Title: Negative-mode phospholipids and sulfatides in primary visual cortex of aged APOE3/3 targeted-replacement mice

Primary visual cortex was taken from 14–15-month-old male mice carrying two copies of the human APOE ε3 allele in place of mouse Apoe. It was snap-frozen, extracted with MTBE/methanol and normalised to protein. Anionic and ethanolamine lipids were then quantified by targeted reverse-phase LC-MS/MS in negative ion mode.

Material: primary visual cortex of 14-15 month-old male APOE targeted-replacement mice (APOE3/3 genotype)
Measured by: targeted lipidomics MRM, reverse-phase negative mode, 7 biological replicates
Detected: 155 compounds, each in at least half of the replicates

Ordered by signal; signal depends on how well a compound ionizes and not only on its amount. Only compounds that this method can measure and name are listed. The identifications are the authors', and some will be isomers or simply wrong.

PE P-40:6
PS 40:6
PE P-36:2
PE P-38:4
PE P-38:6
PI 38:4
PE 34:1
SHexCer 24:1
PE P-36:1
PE P-34:1
PE P-38:5
PE P-40:5
PE 36:1
PE 36:2
PE P-36:4
PE P-40:4
PE 38:4
PS 36:1
PI 36:4
PE 40:6
PS 40:5
SHexCer 24:0
PA 36:1
PE 38:6
PI 38:5
PE P-38:2
PA 34:1
PA 38:4
PE 36:4
PE 34:0
PE P-38:3
SHexCer 22:0;O
PE P-36:3
PE P-34:0
SHexCer 24:1;O
SHexCer 24:0;O
PI 38:3
PS 40:4
PS 36:2
PS 38:4
PE 38:5
PE P-34:2
PA 36:2
PI 40:6
PE P-42:6
SHexCer 22:1;O
PE 32:0
PE P-36:0
PE 36:3
LPI 16:0
PE 34:2
SHexCer 22:0
PE 38:3
PE P-40:3
PE 36:0
PE 40:4
LPE 18:0
PI 36:1
PI 34:1
PE 40:5
PE P-32:0
PE P-42:5
PS 34:1
PS 36:0
PI 36:3
PI 38:6
PA 38:3
PS 38:3
PE 32:1
SHexCer 18:0
SHexCer 20:0;O
PI 34:0
PA 40:6
PG 32:0
PA 34:0
PA 36:0
PE 38:2
PA 32:0
PG 34:1
PS 38:1
PA 38:2
PE P-32:1
PA 38:1
PS 40:3
PS 38:2
PI 40:5
SHexCer 18:0;O
LPE 20:4
PE 38:1
SHexCer 20:0
LPE 18:1
LPE P-18:0
PA 34:2
BMP 36:2
PI 36:2
PI 40:4
PA 40:5
LPE P-18:1
LPE 16:0
PA 32:1
SHexCer 26:0
PE 40:3
SHexCer 26:1
PS 34:0
LPE P-16:0
PG 36:2
PG 38:4
GM3 18:0
PE 30:0
PS 42:5
SHexCer 26:1;O
PG 34:0
PS 42:4
NAPS 36:1
SHexCer 18:1
SHexCer 26:0;O
PE 42:6
PG 36:1
SHexCer 16:0
PE 42:5
PG 32:1
BMP 36:1
BMP 34:1
LPI 18:0
BMP 38:4
GM3 20:0
PS 32:0
NAPS 36:0
BMP 36:0
PG 36:3
BMP 32:0
BMP 38:3
GM3 18:1
LPI 20:4
PG 34:2
NAPS 36:2
NAPS 40:6
NAPS 38:4
BMP 34:0
PG 36:0
PS 32:1
GM3 24:1
NAPS 40:4
BMP 36:3
BMP 32:1
GM3 16:0
GM3 24:0
BMP 34:2
GM3 22:0
NAPS 38:2
NAPS 38:3
BMP 38:5
NAPS 40:5
PG 38:5
PG 38:3

The top of the list is dominated by ethanolamine plasmalogens, PS 40:6 and PI 38:4, typical of neural membranes. The sulfatide SHexCer 24:1 ranks high, and sulfatides are a hallmark lipid of myelin. Myelin content depends on how much underlying white matter is included in the dissection.